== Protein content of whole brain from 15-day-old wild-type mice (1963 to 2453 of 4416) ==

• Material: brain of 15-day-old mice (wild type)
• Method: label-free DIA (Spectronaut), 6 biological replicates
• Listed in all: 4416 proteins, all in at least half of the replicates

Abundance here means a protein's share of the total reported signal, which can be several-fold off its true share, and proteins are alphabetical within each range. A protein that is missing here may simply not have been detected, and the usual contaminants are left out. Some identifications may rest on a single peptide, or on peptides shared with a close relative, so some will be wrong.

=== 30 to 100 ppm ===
gene,description
Abhd16a,Phosphatidylserine lipase ABHD16A
Acad8,"Isobutyryl-CoA dehydrogenase, mitochondrial"
Actl6b,Actin-like protein 6B
Adgrl1,Adhesion G protein-coupled receptor L1
Aimp2,Aminoacyl tRNA synthase complex-interacting multifunctional protein 2
Aldh18a1,Delta-1-pyrroline-5-carboxylate synthase
Anp32e,Acidic leucine-rich nuclear phosphoprotein 32 family member E
Apba1,Amyloid-beta A4 precursor protein-binding family A member 1
Apba2,Amyloid-beta A4 precursor protein-binding family A member 2
Appl2,DCC-interacting protein 13-beta
Arl8a,ADP-ribosylation factor-like protein 8A
Asah1,Acid ceramidase
Asl,Argininosuccinate lyase
Atp2a2,Sarcoplasmic/endoplasmic reticulum calcium ATPase 2
Atp5mj,"ATP synthase F(0) complex subunit j, mitochondrial"
Atp6ap1,V-type proton ATPase subunit S1
Bltp3b,Bridge-like lipid transfer protein family member 3B
Brinp1,BMP/retinoic acid-inducible neural-specific protein 1
Brsk2,Serine/threonine-protein kinase BRSK2
Cacnb3,Voltage-dependent L-type calcium channel subunit beta-3
Cacng8,Voltage-dependent calcium channel gamma-8 subunit
Cadps,Calcium-dependent secretion activator 1
Camk1,Calcium/calmodulin-dependent protein kinase type 1
Camk2d,Calcium/calmodulin-dependent protein kinase type II subunit delta
Carm1,Histone-arginine methyltransferase CARM1
Cck,Cholecystokinin
Ccsap,"Centriole, cilia and spindle-associated protein"
Ces1c,Carboxylesterase 1C
Chmp2b,Charged multivesicular body protein 2b
Coro2a,Coronin-2A
Cplx3,Complexin-3
Cpne3,Copine-3
Cpne7,Copine-7
Ctsl,Procathepsin L
Ctsz,Cathepsin Z
Cyld,Ubiquitin carboxyl-terminal hydrolase CYLD
Dcakd,Dephospho-CoA kinase domain-containing protein
Dlgap4,Disks large-associated protein 4
Dnaja3,"DnaJ homolog subfamily A member 3, mitochondrial"
Dnajb4,DnaJ homolog subfamily B member 4
Dock7,Dedicator of cytokinesis protein 7
Drg1,Developmentally-regulated GTP-binding protein 1
Eef1e1,Eukaryotic translation elongation factor 1 epsilon-1
Eif4g1,Eukaryotic translation initiation factor 4 gamma 1
Elfn2,Protein phosphatase 1 regulatory subunit 29
Elmo2,Engulfment and cell motility protein 2
Eno3,Beta-enolase
Epdr1,Mammalian ependymin-related protein 1
Exog,"Nuclease EXOG, mitochondrial"
F8a1,40-kDa huntingtin-associated protein
Faah,Fatty-acid amide hydrolase 1
Fah,Fumarylacetoacetase
Fahd2a,"Oxaloacetate tautomerase Fahd2a, mitochondrial"
Fbl,rRNA 2'-O-methyltransferase fibrillarin
Fga,Fibrinogen alpha chain
Fgg,Fibrinogen gamma chain
Fn1,Fibronectin
Frrs1l,DOMON domain-containing protein FRRS1L
G3bp2,Ras GTPase-activating protein-binding protein 2
Gamt,Guanidinoacetate N-methyltransferase
Gclm,Glutamate--cysteine ligase regulatory subunit
Gga1,ADP-ribosylation factor-binding protein GGA1
Ggps1,Geranylgeranyl pyrophosphate synthase
Gid8,Glucose-induced degradation protein 8 homolog
Gmppa,Mannose-1-phosphate guanylyltransferase regulatory subunit alpha
Gmpr2,GMP reductase 2
Gnb5,Guanine nucleotide-binding protein subunit beta-5
Golga2,Golgin subfamily A member 2
Gprin3,G protein-regulated inducer of neurite outgrowth 3
Gyg1,Glycogenin-1
Hacd3,Very-long-chain (3R)-3-hydroxyacyl-CoA dehydratase 3
Hdac2,Histone deacetylase 2
Hectd3,E3 ubiquitin-protein ligase HECTD3
Hid1,Protein HID1
Hmox2,Heme oxygenase 2
Hnrnpul1,Heterogeneous nuclear ribonucleoprotein U-like protein 1
Hsd17b12,Very-long-chain 3-oxoacyl-CoA reductase
Htra2,"Serine protease HTRA2, mitochondrial"
Iah1,Isoamyl acetate-hydrolyzing esterase 1 homolog
Ighg2b,Immunoglobulin heavy constant gamma 2B
Iglon5,IgLON family member 5
Impdh1,Inosine-5'-monophosphate dehydrogenase 1
Iscu,Iron-sulfur cluster assembly enzyme ISCU
Itfg1,T-cell immunomodulatory protein
Itga6,Integrin alpha-6
Kif3b,Kinesin-like protein KIF3B
Kif5a,Kinesin heavy chain isoform 5A
Kras,GTPase KRas
L2hgdh,"L-2-hydroxyglutarate dehydrogenase, mitochondrial"
Lactb,"Serine beta-lactamase-like protein LACTB, mitochondrial"
Lamb1,Laminin subunit beta-1
Lman2,Vesicular integral-membrane protein VIP36
Lmtk3,Serine/threonine-protein kinase LMTK3
Lrrc40,Leucine-rich repeat-containing protein 40
Lrrfip1,Leucine-rich repeat flightless-interacting protein 1
Lss,Lanosterol synthase
M6pr,Cation-dependent mannose-6-phosphate receptor
Maged1,Melanoma-associated antigen D1
Man2c1,Alpha-mannosidase 2C1
Maob,Amine oxidase [flavin-containing] B
Map1lc3b,Microtubule-associated protein 1 light chain 3 beta
Map2k6,Dual specificity mitogen-activated protein kinase kinase 6
Map4k4,Mitogen-activated protein kinase kinase kinase kinase 4
Mccc1,"Methylcrotonoyl-CoA carboxylase subunit alpha, mitochondrial"
Mecp2,Methyl-CpG-binding protein 2
Mpc2,Mitochondrial pyruvate carrier 2
Mrtfb,Myocardin-related transcription factor B
Mt1,Metallothionein-1
Mtfr1l,Mitochondrial fission regulator 1-like
Mtmr9,Myotubularin-related protein 9
Mtx1,Metaxin-1
Myadm,Myeloid-associated differentiation marker
Mycbp2,E3 ubiquitin-protein ligase MYCBP2
Ncam2,Neural cell adhesion molecule 2
Nckap1,Nck-associated protein 1
Ndel1,Nuclear distribution protein nudE-like 1
Ndufab1,"Acyl carrier protein, mitochondrial"
Ndufb2,"NADH dehydrogenase [ubiquinone] 1 beta subcomplex subunit 2, mitochondrial"
Ndufb6,NADH dehydrogenase [ubiquinone] 1 beta subcomplex subunit 6
Nenf,Neudesin
Nipsnap3b,Protein NipSnap homolog 3B
Nlgn2,Neuroligin-2
Numb,Protein numb homolog
Nup98,Nuclear pore complex protein Nup98-Nup96
Osbpl2,Oxysterol-binding protein-related protein 2
Palmd,Palmdelphin
Pcp4l1,Purkinje cell protein 4-like protein 1
Pdcd10,Programmed cell death protein 10
Pef1,Peflin
Phf5a,PHD finger-like domain-containing protein 5A
Pick1,PRKCA-binding protein
Pitpnb,Phosphatidylinositol transfer protein beta isoform
Pmpca,Mitochondrial-processing peptidase subunit alpha
Pmpcb,Mitochondrial-processing peptidase subunit beta
Pnn,Pinin
Ppa2,"Inorganic pyrophosphatase 2, mitochondrial"
Ppp1r14c,Protein phosphatase 1 regulatory subunit 14C
Ppp2cb,Serine/threonine-protein phosphatase 2A catalytic subunit beta isoform
Ptbp1,Polypyrimidine tract-binding protein 1
Pycr2,Pyrroline-5-carboxylate reductase 2
Rab8b,Ras-related protein Rab-8B
Rabif,Guanine nucleotide exchange factor MSS4
Rap2a,Ras-related protein Rap-2a
Rbm25,RNA-binding protein 25
Rcn1,Reticulocalbin-1
Reep5,Receptor expression-enhancing protein 5
Rims1,Regulating synaptic membrane exocytosis protein 1
Rmdn3,Regulator of microtubule dynamics protein 3
Rnf126,E3 ubiquitin-protein ligase RNF126
Rpl29,Large ribosomal subunit protein eL29
Rps6ka3,Ribosomal protein S6 kinase alpha-3
Sars2,"Serine--tRNA ligase, mitochondrial"
Sart3,"Spliceosome associated factor 3, U4/U6 recycling protein"
Scyl2,SCY1-like protein 2
Sec14l2,SEC14-like protein 2
Seh1l,Nucleoporin SEH1
Sf3b4,Splicing factor 3B subunit 4
Sf3b6,Splicing factor 3B subunit 6
Sh2b1,SH2B adapter protein 1
Sh3bgrl2,SH3 domain-binding glutamic acid-rich-like protein 2
Sh3gl3,Endophilin-A3
Shank2,SH3 and multiple ankyrin repeat domains protein 2
Slc2a1,"Solute carrier family 2, facilitated glucose transporter member 1"
Smc1a,Structural maintenance of chromosomes protein 1A
Snrpc,U1 small nuclear ribonucleoprotein C
Spock2,Testican-2
Spon1,Spondin-1
Srp54,Signal recognition particle subunit SRP54
Stx6,Syntaxin-6
Suclg2,"Succinate--CoA ligase [GDP-forming] subunit beta, mitochondrial"
Surf4,Surfeit locus protein 4
Syne1,Nesprin-1
Thtpa,Thiamine-triphosphatase
Tial1,Nucleolysin TIAR
Timm10b,Mitochondrial import inner membrane translocase subunit Tim10 B
Timm29,Mitochondrial import inner membrane translocase subunit Tim29
Timm8a1,Mitochondrial import inner membrane translocase subunit Tim8 A
Tm9sf4,Transmembrane 9 superfamily member 4
Tmem121b,Transmembrane protein 121B
Tmod1,Tropomodulin-1
Tmx4,Thioredoxin-related transmembrane protein 4
Tomm40,Mitochondrial import receptor subunit TOM40 homolog
Top2b,DNA topoisomerase 2-beta
Tpp2,Tripeptidyl-peptidase 2
Trappc2l,Trafficking protein particle complex subunit 2-like protein
Trappc5,Trafficking protein particle complex subunit 5
Trappc6b,Trafficking protein particle complex subunit 6B
Ttc9b,Tetratricopeptide repeat protein 9B
Ube2d2,Ubiquitin-conjugating enzyme E2 D2
Ube4a,Ubiquitin conjugation factor E4 A
Ube4b,Ubiquitin conjugation factor E4 B
Ubl5,Ubiquitin-like protein 5
Ubxn1,UBX domain-containing protein 1
Urod,Uroporphyrinogen decarboxylase
Vasp,Vasodilator-stimulated phosphoprotein
Vps36,Vacuolar protein-sorting-associated protein 36
Vps39,Vam6/Vps39-like protein
Vps51,Vacuolar protein sorting-associated protein 51 homolog
Wdr82,WD repeat-containing protein 82
Wrnip1,ATPase WRNIP1
Zc2hc1a,Zinc finger C2HC domain-containing protein 1A
Zyx,Zyxin

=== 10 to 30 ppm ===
symbol,description
Aamdc,Mth938 domain-containing protein
Abcd3,ATP-binding cassette sub-family D member 3
Abcf2,ATP-binding cassette sub-family F member 2
Acbd6,Acyl-CoA-binding domain-containing protein 6
Acot1,Acyl-coenzyme A thioesterase 1
Acot9,"Acyl-coenzyme A thioesterase 9, mitochondrial"
Adcy2,Adenylate cyclase type 2
Adcy9,Adenylate cyclase type 9
Adgrb3,Adhesion G protein-coupled receptor B3
Adissp,Adipose-secreted signaling protein
Agpat3,1-acyl-sn-glycerol-3-phosphate acyltransferase gamma
Akt1s1,Proline-rich AKT1 substrate 1
Ankfy1,Rabankyrin-5
Ap1s1,AP-1 complex subunit sigma-1A
Apip,Methylthioribulose-1-phosphate dehydratase
Apmap,Adipocyte plasma membrane-associated protein
Apoa2,Apolipoprotein A-II
Arfgef1,Brefeldin A-inhibited guanine nucleotide-exchange protein 1
Arhgap21,Rho GTPase-activating protein 21
Arih1,E3 ubiquitin-protein ligase ARIH1
Arl1,ADP-ribosylation factor-like protein 1
Arl2,ADP-ribosylation factor-like protein 2
Arl6ip1,ADP-ribosylation factor-like protein 6-interacting protein 1
Arpin,Arpin
Arsb,Arylsulfatase B
Atad1,Outer mitochondrial transmembrane helix translocase
Atad3a,ATPase family AAA domain-containing protein 3A
Atg2b,Autophagy-related protein 2 homolog B
Atg9a,Autophagy-related protein 9A
Atrx,Transcriptional regulator ATRX
Avl9,Late secretory pathway protein AVL9 homolog
Bag5,BAG family molecular chaperone regulator 5
Banf1,Barrier-to-autointegration factor
Bcl2l1,Bcl-2-like protein 1
Bmpr2,Bone morphogenetic protein receptor type-2
Bola1,BolA-like protein 1
Bpgm,Bisphosphoglycerate mutase
Braf,Serine/threonine-protein kinase B-raf
Bsn,Protein bassoon
C1qtnf4,Complement C1q tumor necrosis factor-related protein 4
C2cd4c,C2 calcium-dependent domain-containing protein 4C
Cacna1b,Voltage-dependent N-type calcium channel subunit alpha-1B
Cacng3,Voltage-dependent calcium channel gamma-3 subunit
Calcoco1,Calcium-binding and coiled-coil domain-containing protein 1
Camkk2,Calcium/calmodulin-dependent protein kinase kinase 2
Cars1,"Cysteine--tRNA ligase, cytoplasmic"
Cbx5,Chromobox protein homolog 5
Ccar1,Cell division cycle and apoptosis regulator protein 1
Ccdc124,Coiled-coil domain-containing protein 124
Ccdc136,Coiled-coil domain-containing protein 136
Ccs,Copper chaperone for superoxide dismutase
Cdh11,Cadherin-11
Cdkn1b,Cyclin-dependent kinase inhibitor 1B
Chmp6,Charged multivesicular body protein 6
Ciao2b,Cytosolic iron-sulfur assembly component 2B
Clns1a,Methylosome subunit pICln
Clstn3,Calsyntenin-3
Cmbl,Carboxymethylenebutenolidase homolog
Cmc1,COX assembly mitochondrial protein homolog
Cntn2,Contactin-2
Commd3,COMM domain-containing protein 3
Commd9,COMM domain-containing protein 9
Cpne5,Copine-5
Creld1,Protein disulfide isomerase Creld1
Csnk1e,Casein kinase I isoform epsilon
Ctnna1,Catenin alpha-1
Cul2,Cullin-2
Cx3cl1,Fractalkine
Dctn5,Dynactin subunit 5
Dctn6,Dynactin subunit 6
Dcun1d1,DCN1-like protein 1
Ddi2,Protein DDI1 homolog 2
Dgkd,Diacylglycerol kinase delta
Dgkh,Diacylglycerol kinase eta
Dhx30,ATP-dependent RNA helicase DHX30
Dip2b,Disco-interacting protein 2 homolog B
Dis3l2,DIS3-like exonuclease 2
Doc2a,Double C2-like domain-containing protein alpha
Ech1,"Delta(3,5)-Delta(2,4)-dienoyl-CoA isomerase, mitochondrial"
Ehd4,EH domain-containing protein 4
Eif2b4,Translation initiation factor eIF2B subunit delta
Eif3m,Eukaryotic translation initiation factor 3 subunit M
Eif5b,Eukaryotic translation initiation factor 5B
Eif6,Eukaryotic translation initiation factor 6
Emd,Emerin
Enpp6,Glycerophosphocholine cholinephosphodiesterase ENPP6
Ephx2,Bifunctional epoxide hydrolase 2
Faf1,FAS-associated factor 1
Fam171b,Protein FAM171B
Fam234b,Protein FAM234B
Fbxl15,F-box/LRR-repeat protein 15
Flad1,FAD synthase
Fxr2,RNA-binding protein FXR2
Gabra3,Gamma-aminobutyric acid receptor subunit alpha-3
Gba2,Non-lysosomal glucosylceramidase
Gbe1,"1,4-alpha-glucan-branching enzyme"
Gcdh,"Glutaryl-CoA dehydrogenase, mitochondrial"
Get4,Golgi to ER traffic protein 4 homolog
Gfm1,"Elongation factor G, mitochondrial"
Gfpt1,Glutamine--fructose-6-phosphate aminotransferase [isomerizing] 1
Gja1,Gap junction alpha-1 protein
Gng13,Guanine nucleotide-binding protein G(I)/G(S)/G(O) subunit gamma-13
Gnpda1,Glucosamine-6-phosphate deaminase 1
Gopc,Golgi-associated PDZ and coiled-coil motif-containing protein
Grin1,"Glutamate receptor ionotropic, NMDA 1"
Grin2a,"Glutamate receptor ionotropic, NMDA 2A"
Gsdme,Gasdermin-E
Hccs,Holocytochrome c-type synthase
Hdgfl2,Hepatoma-derived growth factor-related protein 2
Hectd1,E3 ubiquitin-protein ligase HECTD1
Hexa,Beta-hexosaminidase subunit alpha
Hmgn2,Non-histone chromosomal protein HMG-17
Hnrnpf,Heterogeneous nuclear ribonucleoprotein F
Igbp1,Immunoglobulin-binding protein 1
Ildr2,Immunoglobulin-like domain-containing receptor 2
Inpp5a,Inositol polyphosphate-5-phosphatase A
Ipo5,Importin-5
Iqsec3,IQ motif and SEC7 domain-containing protein 3
Isca2,"Iron-sulfur cluster assembly 2 homolog, mitochondrial"
Itgb1,Integrin beta-1
Itm2b,Integral membrane protein 2B
Itm2c,Integral membrane protein 2C
Katnb1,Katanin p80 WD40 repeat-containing subunit B1
Klhl22,Kelch-like protein 22
Kpna4,Importin subunit alpha-3
Kpna6,Importin subunit alpha-7
Lamtor4,Ragulator complex protein LAMTOR4
Lamtor5,Ragulator complex protein LAMTOR5
Lmcd1,LIM and cysteine-rich domains protein 1
Lmtk2,Serine/threonine-protein kinase LMTK2
Lnpep,Leucyl-cystinyl aminopeptidase
Lnpk,Endoplasmic reticulum junction formation protein lunapark
Lrrc4b,Leucine-rich repeat-containing protein 4B
Lsm12,Protein LSM12
Luzp1,Leucine zipper protein 1
Lynx1,Ly-6/neurotoxin-like protein 1
Map7,Ensconsin
Mast1,Microtubule-associated serine/threonine-protein kinase 1
Mecr,"Enoyl-[acyl-carrier-protein] reductase, mitochondrial"
Mesd,LRP chaperone MESD
Mfap1a/Mfap1b,Microfibrillar-associated protein 1A
Mmut,"Methylmalonyl-CoA mutase, mitochondrial"
Mpp1,55 kDa erythrocyte membrane protein
Mrpl11,Large ribosomal subunit protein uL11m
Mrpl9,Large ribosomal subunit protein bL9m
Mrps23,Small ribosomal subunit protein mS23
Mtap,S-methyl-5'-thioadenosine phosphorylase
Mtmr2,"Phosphatidylinositol-3,5-bisphosphate 3-phosphatase MTMR2"
Mtmr7,Phosphatidylinositol-3-phosphate phosphatase MTMR7
Mtss2,Protein MTSS 2
Mvk,Mevalonate kinase
Myh14,Myosin-14
Naa30,N-alpha-acetyltransferase 30
Nanp,N-acylneuraminate-9-phosphatase
Ncstn,Nicastrin
Ndufaf2,NADH dehydrogenase [ubiquinone] 1 alpha subcomplex assembly factor 2
Nras,GTPase NRas
Nrn1,Neuritin
Nudt4,Diphosphoinositol polyphosphate phosphohydrolase 2
Nudt5,ADP-sugar pyrophosphatase
Nufip2,FMR1-interacting protein NUFIP2
Ociad1,OCIA domain-containing protein 1
Osbp,Oxysterol-binding protein 1
Oscp1,Protein OSCP1
Pacs2,Phosphofurin acidic cluster sorting protein 2
Pals2,Protein PALS2
Pck2,"Phosphoenolpyruvate carboxykinase [GTP], mitochondrial"
Pcna,Proliferating cell nuclear antigen
Pcsk2,Neuroendocrine convertase 2
Pde1a,"Dual specificity calcium/calmodulin-dependent 3',5'-cyclic nucleotide phosphodiesterase 1A"
Pde4d,"3',5'-cyclic-AMP phosphodiesterase 4D"
Pde6d,"Retinal rod rhodopsin-sensitive cGMP 3',5'-cyclic phosphodiesterase subunit delta"
Pdk1,"[Pyruvate dehydrogenase (acetyl-transferring)] kinase isozyme 1, mitochondrial"
Pdlim1,PDZ and LIM domain protein 1
Pea15,Astrocytic phosphoprotein PEA-15
Pex19,Peroxisomal biogenesis factor 19
Pex5,Peroxisomal targeting signal 1 receptor
Pik3r1,Phosphatidylinositol 3-kinase regulatory subunit alpha
Pla2g15,Lysosomal phospholipase A and acyltransferase
Plcb1,"1-phosphatidylinositol 4,5-bisphosphate phosphodiesterase beta-1"
Plcl1,Inactive phospholipase C-like protein 1
Plcxd3,PI-PLC X domain-containing protein 3
Plppr1,Phospholipid phosphatase-related protein type 1
Plppr2,Phospholipid phosphatase-related protein type 2
Ppm1h,Protein phosphatase 1H
Ppp1r12c,Protein phosphatase 1 regulatory subunit 12C
Ppp1r2,Protein phosphatase inhibitor 2
Ppp2r2d,Serine/threonine-protein phosphatase 2A 55 kDa regulatory subunit B delta isoform
Ppp6r1,Serine/threonine-protein phosphatase 6 regulatory subunit 1
Ppt1,Palmitoyl-protein thioesterase 1
Pqbp1,Polyglutamine-binding protein 1
Prdx4,Peroxiredoxin-4
Prpf3,U4/U6 small nuclear ribonucleoprotein Prp3
Prpf31,U4/U6 small nuclear ribonucleoprotein Prp31
Prpsap1,Phosphoribosyl pyrophosphate synthase-associated protein 1
Prrt3,Proline-rich transmembrane protein 3
Prune2,Protein prune homolog 2
Ptgfrn,Prostaglandin F2 receptor negative regulator
Pts,6-pyruvoyl tetrahydrobiopterin synthase
Pygl,"Glycogen phosphorylase, liver form"
Rab8a,Ras-related protein Rab-8A
Rab9a,Ras-related protein Rab-9A
Rabgap1,Rab GTPase-activating protein 1
Rabgef1,Rab5 GDP/GTP exchange factor
Ralgapb,Ral GTPase-activating protein subunit beta
Rap1b,Ras-related protein Rap-1b
Rbp1,Retinol-binding protein 1
Rcan1,Calcipressin-1
Rcc1,Regulator of chromosome condensation
Rexo2,"Oligoribonuclease, mitochondrial"
Rgs12,Regulator of G-protein signaling 12
Rhof,Rho-related GTP-binding protein RhoF
RO60,RNA-binding protein Ro60
Rpl24,Large ribosomal subunit protein eL24
Rpn2,Dolichyl-diphosphooligosaccharide--protein glycosyltransferase subunit 2
Rprd1a,Regulation of nuclear pre-mRNA domain-containing protein 1A
Sdc3,Syndecan-3
Sdf2,Stromal cell-derived factor 2
Sec23b,Protein transport protein Sec23B
Septin4,Septin-4
Serpine2,Glia-derived nexin
Sf3a2,Splicing factor 3A subunit 2
Sgsm1,Small G protein signaling modulator 1
Slc1a4,Neutral amino acid transporter A
Slc25a18,Mitochondrial glutamate carrier 2
Slc25a46,Mitochondrial outer membrane protein SLC25A46
Slc39a10,Zinc transporter ZIP10
Slc7a14,Solute carrier family 7 member 14
Sltm,SAFB-like transcription modulator
Smarcb1,SWI/SNF-related matrix-associated actin-dependent regulator of chromatin subfamily B member 1
Smc3,Structural maintenance of chromosomes protein 3
Snrnp40,U5 small nuclear ribonucleoprotein 40 kDa protein
Snrpb2,U2 small nuclear ribonucleoprotein B''
Snrpe,Small nuclear ribonucleoprotein E
Snw1,SNW domain-containing protein 1
Snx15,Sorting nexin-15
Spast,Spastin
Sqstm1,Sequestosome-1
Srp9,Signal recognition particle 9 kDa protein
Srrm1,Serine/arginine repetitive matrix protein 1
Srsf10,Serine/arginine-rich splicing factor 10
Ssrp1,FACT complex subunit SSRP1
Sst,Somatostatin
Stoml2,"Stomatin-like protein 2, mitochondrial"
Stx16,Syntaxin-16
Sumo1,Small ubiquitin-related modifier 1
Synpr,Synaptoporin
Syt3,Synaptotagmin-3
Tango2,Transport and Golgi organization 2 homolog
Tbc1d13,TBC1 domain family member 13
Tbc1d17,TBC1 domain family member 17
Tbce,Tubulin-specific chaperone E
Tfam,"Transcription factor A, mitochondrial"
Thnsl1,Threonine synthase-like 1
Tiam2,Rho guanine nucleotide exchange factor TIAM2
Tm9sf2,Transmembrane 9 superfamily member 2
Tm9sf3,Transmembrane 9 superfamily member 3
Tmed10,Transmembrane emp24 domain-containing protein 10
Tmem126a,Transmembrane protein 126A
Tmem263,Transmembrane protein 263
Top1,DNA topoisomerase 1
Trappc1,Trafficking protein particle complex subunit 1
Trappc10,Trafficking protein particle complex subunit 10
Trappc14,Trafficking protein particle complex subunit 14
Trappc2,Trafficking protein particle complex subunit 2
Ttc9,Tetratricopeptide repeat protein 9A
Tubg1/Tubg2,Tubulin gamma-1 chain
Uap1,UDP-N-acetylhexosamine pyrophosphorylase
Uba5,Ubiquitin-like modifier-activating enzyme 5
Ube2v1,Ubiquitin-conjugating enzyme E2 variant 1
Ubqln4,Ubiquilin-4
Ubtf,Nucleolar transcription factor 1
Vcpip1,Deubiquitinating protein VCPIP1
Vps13a,Intermembrane lipid transfer protein VPS13A
Vps33b,Vacuolar protein sorting-associated protein 33B
Vps37b,Vacuolar protein sorting-associated protein 37B
Vps37c,Vacuolar protein sorting-associated protein 37C
Vps52,Vacuolar protein sorting-associated protein 52 homolog
Vwa5a,von Willebrand factor A domain-containing protein 5A
Wbp11,WW domain-binding protein 11
Wbp2,WW domain-binding protein 2
Wdr11,WD repeat-containing protein 11
Wdr26,WD repeat-containing protein 26
Wdr54,WD repeat-containing protein 54
Wdr7,WD repeat-containing protein 7
Wipi2,WD repeat domain phosphoinositide-interacting protein 2
Xkr4,XK-related protein 4
Ythdc2,3'-5' RNA helicase YTHDC2
Znrd2,Protein ZNRD2